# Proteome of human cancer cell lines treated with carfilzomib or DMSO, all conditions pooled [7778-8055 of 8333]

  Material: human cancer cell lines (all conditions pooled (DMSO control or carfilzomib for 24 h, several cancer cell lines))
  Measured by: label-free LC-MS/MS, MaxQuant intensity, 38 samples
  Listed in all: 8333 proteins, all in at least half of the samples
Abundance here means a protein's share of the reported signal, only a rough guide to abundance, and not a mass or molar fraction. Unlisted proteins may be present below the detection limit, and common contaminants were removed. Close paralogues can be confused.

Gene,Protein name,Amount (ppm),Found in
RELB,Transcription factor RelB,0.94,25/38
ZFAND1,AN1-type zinc finger protein 1,0.94,24/38
EFNA5,Ephrin-A5,0.94,26/38
SINHCAF,SIN3-HDAC complex-associated factor,0.94,28/38
STK17A,Serine/threonine-protein kinase 17A,0.94,29/38
RAC3,Ras-related C3 botulinum toxin substrate 3,0.94,36/38
ARMCX5,Armadillo repeat-containing X-linked protein 5,0.93,27/38
ZNF593,Zinc finger protein 593,0.93,28/38
EXT1,Exostosin-1,0.93,37/38
MSANTD2,Myb/SANT-like DNA-binding domain-containing protein 2,0.93,29/38
MBNL3,Muscleblind-like protein 3,0.92,25/38
ZBTB40,Zinc finger and BTB domain-containing protein 40,0.92,36/38
SHQ1,Protein SHQ1 homolog,0.92,28/38
SART3,,0.92,28/38
TTC31,Tetratricopeptide repeat protein 31,0.92,31/38
FBXW2,F-box/WD repeat-containing protein 2,0.91,34/38
DEPDC1,DEP domain-containing protein 1A,0.91,27/38
SLC23A2,Solute carrier family 23 member 2,0.91,23/38
IFNGR1,Interferon gamma receptor 1,0.91,29/38
PRAG1,Inactive tyrosine-protein kinase PRAG1,0.91,22/38
RALGPS2,Ras-specific guanine nucleotide-releasing factor RalGPS2,0.91,26/38
PABIR1,PPP2R1A-PPP2R2A-interacting phosphatase regulator 1,0.9,21/38
ANKIB1,Ankyrin repeat and IBR domain-containing protein 1,0.9,28/38
TRAF4,TNF receptor-associated factor 4,0.9,33/38
USF1,Upstream stimulatory factor 1,0.89,27/38
ERBB3,Receptor tyrosine-protein kinase erbB-3,0.89,27/38
BMP4,Bone morphogenetic protein 4,0.89,27/38
PRKAB2,5'-AMP-activated protein kinase subunit beta-2,0.89,25/38
CYRIA,CYFIP-related Rac1 interactor A,0.89,23/38
DUSP5,Dual specificity protein phosphatase 5,0.89,22/38
RELL1,RELT-like protein 1,0.89,22/38
FRMD5,FERM domain-containing protein 5,0.88,20/38
HELB,DNA helicase B,0.88,29/38
GALNT5,Polypeptide N-acetylgalactosaminyltransferase 5,0.88,23/38
CDCA7,Cell division cycle-associated protein 7,0.88,29/38
AMZ2,Archaemetzincin-2,0.88,25/38
B4GAT1,"Beta-1,4-glucuronyltransferase 1",0.88,22/38
KCNQ5,Potassium voltage-gated channel subfamily KQT member 5,0.88,28/38
TFAP2A,Transcription factor AP-2-alpha,0.88,21/38
CCM2,Cerebral cavernous malformations 2 protein,0.88,30/38
PTS,6-pyruvoyl tetrahydrobiopterin synthase,0.88,32/38
SRR,Serine racemase,0.88,32/38
GRAMD2B,GRAM domain-containing protein 2B,0.88,29/38
AGGF1,Angiogenic factor with G patch and FHA domains 1,0.88,22/38
ANXA8L1,Annexin A8-like protein 1,0.87,30/38
RNFT2,E3 ubiquitin-protein ligase RNFT2,0.87,33/38
ST8SIA4,"CMP-N-acetylneuraminate-poly-alpha-2,8-sialyltransferase",0.87,22/38
ZC3H8,Zinc finger CCCH domain-containing protein 8,0.87,28/38
MAFK,Transcription factor MafK,0.87,24/38
FHL3,Four and a half LIM domains protein 3,0.87,28/38
CRACR2B,EF-hand calcium-binding domain-containing protein 4A,0.87,24/38
STARD13,StAR-related lipid transfer protein 13,0.87,24/38
SLC10A7,Sodium/bile acid cotransporter 7,0.87,32/38
STXBP6,Syntaxin-binding protein 6,0.87,22/38
SPN,Leukosialin,0.87,23/38
MAFF,Transcription factor MafF,0.87,31/38
BCL2L15,Bcl-2-like protein 15,0.86,19/38
SLC8A1,Sodium/calcium exchanger 1,0.86,22/38
FGFR1,Fibroblast growth factor receptor 1,0.86,27/38
PIK3AP1,Phosphoinositide 3-kinase adapter protein 1,0.86,19/38
C1orf52,UPF0690 protein C1orf52,0.86,21/38
VWA1,von Willebrand factor A domain-containing protein 1,0.86,25/38
FOXO3,Forkhead box protein O3,0.85,26/38
HVCN1,Voltage-gated hydrogen channel 1,0.85,23/38
PPP1R35,Protein phosphatase 1 regulatory subunit 35,0.85,26/38
ALDH1A1,Aldehyde dehydrogenase 1A1,0.85,22/38
LGALS9,Galectin-9,0.85,19/38
TMEM242,Transmembrane protein 242,0.85,27/38
ALOX5,Polyunsaturated fatty acid 5-lipoxygenase,0.85,28/38
MANEAL,"Glycoprotein endo-alpha-1,2-mannosidase-like protein",0.84,33/38
TAFAZZIN,Tafazzin,0.84,37/38
CUEDC1,CUE domain-containing protein 1,0.84,24/38
FICD,Protein adenylyltransferase FICD,0.84,26/38
LSM10,U7 snRNA-associated Sm-like protein LSm10,0.84,32/38
SMPDL3A,Cyclic GMP-AMP phosphodiesterase SMPDL3A,0.84,34/38
TOX2,TOX high mobility group box family member 2,0.84,24/38
SEPTIN5,Septin-5,0.84,25/38
KIAA0513,Uncharacterized protein KIAA0513,0.84,31/38
CD48,CD48 antigen,0.83,28/38
RNF122,RING finger protein 122,0.83,29/38
RCBTB1,RCC1 and BTB domain-containing protein 1,0.83,30/38
CEP290,Centrosomal protein of 290 kDa,0.83,31/38
MAST3,Microtubule-associated serine/threonine-protein kinase 3,0.83,29/38
EAF2,ELL-associated factor 2,0.83,27/38
CCDC82,Coiled-coil domain-containing protein 82,0.83,36/38
RAPGEF1,Rap guanine nucleotide exchange factor 1,0.83,32/38
ZCCHC2,Zinc finger CCHC domain-containing protein 2,0.83,28/38
PROSER1,Proline and serine-rich protein 1,0.83,25/38
PRKRIP1,PRKR-interacting protein 1,0.82,26/38
ARHGAP19,Rho GTPase-activating protein 19,0.82,26/38
GBP4,Guanylate-binding protein 4,0.82,31/38
ZNF280D,Zinc finger protein 280D,0.82,38/38
IL32,Interleukin-32,0.82,23/38
ENTPD5,Nucleoside diphosphate phosphatase ENTPD5,0.82,32/38
SGO1,Shugoshin 1,0.82,26/38
CDC42EP4,Cdc42 effector protein 4,0.82,20/38
ADNP2,Activity-dependent neuroprotector homeobox protein 2,0.81,35/38
FOXP4,Forkhead box protein P4,0.81,27/38
CR2,Complement receptor type 2,0.81,25/38
SLC22A5,Organic cation/carnitine transporter 2,0.8,24/38
NAV1,Neuron navigator 1,0.8,31/38
SLC47A1,Multidrug and toxin extrusion protein 1,0.8,22/38
C7orf25,UPF0415 protein C7orf25,0.8,32/38
SCNM1,Sodium channel modifier 1,0.8,26/38
GAB1,GRB2-associated-binding protein 1,0.8,21/38
LAMC3,Laminin subunit gamma-3,0.8,24/38
FBXL17,F-box/LRR-repeat protein 17,0.8,32/38
ESAM,Endothelial cell-selective adhesion molecule,0.79,20/38
SLC35A3,UDP-N-acetylglucosamine transporter,0.79,20/38
RENBP,N-acylglucosamine 2-epimerase,0.79,23/38
MAP3K1,Mitogen-activated protein kinase kinase kinase 1,0.79,27/38
DSTYK,Dual serine/threonine and tyrosine protein kinase,0.79,28/38
SERPINB2,Plasminogen activator inhibitor 2,0.79,21/38
NPHP3,Nephrocystin-3,0.79,25/38
CDIN1,CDAN1-interacting nuclease 1,0.79,24/38
ICE2,Little elongation complex subunit 2,0.79,23/38
CMPK2,"UMP-CMP kinase 2, mitochondrial",0.79,19/38
WDR19,WD repeat-containing protein 19,0.79,26/38
PAM,Peptidyl-glycine alpha-amidating monooxygenase,0.79,27/38
JOSD2,Josephin-2,0.79,22/38
PVALB,Parvalbumin alpha,0.78,30/38
DOK1,Docking protein 1,0.78,22/38
AFMID,Kynurenine formamidase,0.78,29/38
UBE2W,Ubiquitin-conjugating enzyme E2 W,0.78,22/38
PEX12,Peroxisome assembly protein 12,0.78,25/38
AEBP2,Zinc finger protein AEBP2,0.78,30/38
DPH6,Diphthine--ammonia ligase,0.78,32/38
BCORL1,BCL-6 corepressor-like protein 1,0.77,26/38
MTUS1,Microtubule-associated tumor suppressor 1,0.77,29/38
TIMP2,Metalloproteinase inhibitor 2,0.77,27/38
CIR1,Corepressor interacting with RBPJ 1,0.77,32/38
ZDHHC12,Palmitoyltransferase ZDHHC12,0.77,31/38
PARD6A,Partitioning defective 6 homolog alpha,0.77,24/38
APPBP2,Amyloid protein-binding protein 2,0.77,27/38
DPYD,Dihydropyrimidine dehydrogenase [NADP(+)],0.77,24/38
PTK6,Protein-tyrosine kinase 6,0.77,29/38
RNF145,RING finger protein 145,0.77,26/38
CPNE7,Copine-7,0.76,19/38
LILRB4,Leukocyte immunoglobulin-like receptor subfamily B member 4,0.76,19/38
TBC1D8,TBC1 domain family member 8,0.76,22/38
TRPS1,Zinc finger transcription factor Trps1,0.76,26/38
MKNK1,MAP kinase-interacting serine/threonine-protein kinase 1,0.76,26/38
RANGRF,Ran guanine nucleotide release factor,0.76,24/38
USP43,Ubiquitin carboxyl-terminal hydrolase 43,0.76,20/38
CDT1,DNA replication factor Cdt1,0.76,24/38
SLC27A6,Long-chain fatty acid transport protein 6,0.76,24/38
CHD6,Chromodomain-helicase-DNA-binding protein 6,0.76,35/38
SENP8,Sentrin-specific protease 8,0.76,31/38
CD8B,T-cell surface glycoprotein CD8 beta chain,0.75,23/38
SNX11,Sorting nexin-11,0.75,35/38
OCC1,Overexpressed in colon carcinoma 1 protein,0.75,23/38
DESI2,Deubiquitinase DESI2,0.75,26/38
PHYKPL,5-phosphohydroxy-L-lysine phospho-lyase,0.75,24/38
TBC1D25,TBC1 domain family member 25,0.75,26/38
OSCP1,Protein OSCP1,0.74,25/38
ZNF740,Zinc finger protein 740,0.74,32/38
AKAP6,A-kinase anchor protein 6,0.74,25/38
ELAC1,Zinc phosphodiesterase ELAC protein 1,0.74,27/38
TMC7,Transmembrane channel-like protein 7,0.74,29/38
ICE1,Little elongation complex subunit 1,0.74,27/38
NUDT11/NUDT10,Diphosphoinositol polyphosphate phosphohydrolase 3-beta,0.74,19/38
HOMEZ,Homeobox and leucine zipper protein Homez,0.74,33/38
RPAIN,RPA-interacting protein,0.73,22/38
SFR1,Swi5-dependent recombination DNA repair protein 1 homolog,0.73,34/38
RAB40C,Ras-related protein Rab-40C,0.73,32/38
TMEM267,Transmembrane protein 267,0.73,32/38
K7EQZ3,Kunitz-type protease inhibitor 2,0.73,25/38
SLC25A38,Mitochondrial glycine transporter,0.73,27/38
EVL,Ena/VASP-like protein,0.73,25/38
MAGEB2,Melanoma-associated antigen B2,0.72,24/38
ARMCX1,Armadillo repeat-containing X-linked protein 1,0.72,29/38
HGSNAT,Heparan-alpha-glucosaminide N-acetyltransferase,0.72,25/38
SELENOM,Selenoprotein M,0.72,23/38
PSMC3IP,Homologous-pairing protein 2 homolog,0.72,28/38
FAM219A,Protein FAM219A,0.71,24/38
ADSS1,Adenylosuccinate synthetase isozyme 1,0.71,24/38
CRY2,Cryptochrome-2,0.71,32/38
CYBB,NADPH oxidase 2,0.71,21/38
SNCAIP,Synphilin-1,0.71,27/38
ARHGAP22,Rho GTPase-activating protein 22,0.71,27/38
CLSTN1,Calsyntenin-1,0.71,29/38
PDE8A,"High affinity cAMP-specific and IBMX-insensitive 3',5'-cyclic phosphodiesterase 8A",0.71,24/38
JAG2,Protein jagged-2,0.7,27/38
JMJD8,JmjC domain-containing protein 8,0.7,25/38
TNRC18,Trinucleotide repeat-containing gene 18 protein,0.7,28/38
COL17A1,Collagen alpha-1(XVII) chain,0.7,19/38
NRP1,Neuropilin-1,0.7,24/38
RNF168,E3 ubiquitin-protein ligase RNF168,0.7,27/38
PHC1,Polyhomeotic-like protein 1,0.7,21/38
ZNF335,Zinc finger protein 335,0.7,28/38
ULBP3,UL16-binding protein 3,0.7,24/38
DCBLD1,"Discoidin, CUB and LCCL domain-containing protein 1",0.69,30/38
LPAR2,Lysophosphatidic acid receptor 2,0.69,35/38
INO80E,INO80 complex subunit E,0.69,23/38
CCDC28A,Coiled-coil domain-containing protein 28A,0.69,22/38
RNF13,E3 ubiquitin-protein ligase RNF13,0.68,20/38
TRIM44,Tripartite motif-containing protein 44,0.68,26/38
ZXDC,Zinc finger protein ZXDC,0.68,23/38
CYB561,Transmembrane ascorbate-dependent reductase CYB561,0.68,26/38
TMEM129,E3 ubiquitin-protein ligase TM129,0.68,27/38
TGFBR3,Transforming growth factor beta receptor type 3,0.68,21/38
FGF19,Fibroblast growth factor 19,0.68,25/38
SPINDOC,Spindlin interactor and repressor of chromatin-binding protein,0.67,19/38
IL13RA2,Interleukin-13 receptor subunit alpha-2,0.67,21/38
SNAPC3,snRNA-activating protein complex subunit 3,0.67,36/38
TASP1,Threonine aspartase 1,0.67,23/38
SCAND1,SCAN domain-containing protein 1,0.67,27/38
GPATCH2,G patch domain-containing protein 2,0.67,23/38
TTC8,Tetratricopeptide repeat protein 8,0.67,24/38
PIAS3,E3 SUMO-protein ligase PIAS3,0.67,23/38
SUFU,Suppressor of fused homolog,0.67,32/38
AP3B2,AP-3 complex subunit beta-2,0.67,30/38
CDR2,Cerebellar degeneration-related protein 2,0.66,34/38
SYBU,Syntabulin,0.66,22/38
C16orf87,UPF0547 protein C16orf87,0.66,28/38
CEP83,Centrosomal protein of 83 kDa,0.66,34/38
CYP4F12,Cytochrome P450 4F12,0.66,31/38
NOVA2,RNA-binding protein Nova-2,0.66,24/38
MGLL,Monoglyceride lipase,0.65,21/38
CDC25C,M-phase inducer phosphatase 3,0.65,27/38
TBC1D10A,TBC1 domain family member 10A,0.65,24/38
MNT,Max-binding protein MNT,0.65,28/38
CGRRF1,Cell growth regulator with RING finger domain protein 1,0.65,33/38
RASSF3,Ras association domain-containing protein 3,0.65,26/38
RNF34,E3 ubiquitin-protein ligase RNF34,0.65,28/38
ARL5A,ADP-ribosylation factor-like protein 5A,0.65,30/38
GPATCH2L,G patch domain-containing protein 2-like,0.65,27/38
TBC1D9,TBC1 domain family member 9,0.65,21/38
TTC39B,Tetratricopeptide repeat protein 39B,0.65,28/38
CFAP97,Cilia- and flagella-associated protein 97,0.65,29/38
HASPIN,Serine/threonine-protein kinase haspin,0.65,31/38
CXCL16,C-X-C motif chemokine 16,0.64,21/38
NGEF,Ephexin-1,0.64,23/38
KBTBD11,Kelch repeat and BTB domain-containing protein 11,0.63,26/38
ENTPD6,Ectonucleoside triphosphate diphosphohydrolase 6,0.63,27/38
TNFRSF10D,Tumor necrosis factor receptor superfamily member 10D,0.63,24/38
TRAPPC14,Trafficking protein particle complex subunit 14,0.63,38/38
OGG1,N-glycosylase/DNA lyase,0.63,32/38
MLF1,Myeloid leukemia factor 1,0.63,22/38
ENTPD7,Ectonucleoside triphosphate diphosphohydrolase 7,0.63,22/38
MTFR2,Mitochondrial fission regulator 2,0.63,33/38
ASXL2,Putative Polycomb group protein ASXL2,0.63,33/38
EIF4E3,Eukaryotic translation initiation factor 4E type 3,0.63,20/38
ANKRD36,Ankyrin repeat domain-containing protein 36A,0.63,19/38
EMC9,ER membrane protein complex subunit 9,0.62,24/38
FZR1,Fizzy-related protein homolog,0.62,28/38
CEP120,Centrosomal protein of 120 kDa,0.61,37/38
CTDSPL,CTD small phosphatase-like protein,0.61,23/38
P2RY8,S-geranylgeranyl-glutathione receptor P2RY8,0.61,20/38
SWI5,DNA repair protein SWI5 homolog,0.61,19/38
CLCN2,Chloride channel protein 2,0.61,32/38
YDJC,Carbohydrate deacetylase,0.61,28/38
TUBE1,Tubulin epsilon chain,0.61,25/38
ALPG,"Alkaline phosphatase, germ cell type",0.61,27/38
FAM89B,Leucine repeat adapter protein 25,0.6,26/38
MARF1,Meiosis regulator and mRNA stability factor 1,0.6,31/38
HKDC1,Hexokinase HKDC1,0.6,25/38
ZNF277,Zinc finger protein 277,0.6,24/38
KHDRBS2,"KH domain-containing, RNA-binding, signal transduction-associated protein 2",0.59,20/38
IGFBP3,Insulin-like growth factor-binding protein 3,0.59,21/38
STIL,SCL-interrupting locus protein,0.59,36/38
LACC1,Purine nucleoside phosphorylase LACC1,0.59,35/38
MMP15,Matrix metalloproteinase-15,0.59,21/38
FAM210B,"Protein FAM210B, mitochondrial",0.59,30/38
NFIX,Nuclear factor 1 X-type,0.58,20/38
RNF128,E3 ubiquitin-protein ligase RNF128,0.58,23/38
TULP3,Tubby-related protein 3,0.58,21/38
EIF2AK1,Eukaryotic translation initiation factor 2-alpha kinase 1,0.58,27/38
IFT70B,Intraflagellar transport protein 70B,0.58,25/38
MAP3K11,Mitogen-activated protein kinase kinase kinase 11,0.58,27/38
ADAT2,tRNA-specific adenosine deaminase 2,0.58,31/38
FBXO5,F-box only protein 5,0.58,24/38
IL27RA,Interleukin-27 receptor subunit alpha,0.58,25/38
TPRXL,,0.58,26/38
MIIP,Migration and invasion-inhibitory protein,0.57,25/38
YY1AP1,YY1-associated protein 1,0.57,27/38
NPHP4,Nephrocystin-4,0.57,26/38
NBR1,Next to BRCA1 gene 1 protein,0.57,28/38